**PS 18:2_20:1**

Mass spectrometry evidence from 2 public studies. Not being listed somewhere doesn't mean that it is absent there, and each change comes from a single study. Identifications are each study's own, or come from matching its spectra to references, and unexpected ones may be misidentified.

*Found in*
• tongue (Homo sapiens): 1 study
• lung (Mus musculus): 1 study
• lung (Mus musculus with Mycobacterium tuberculosis): 1 study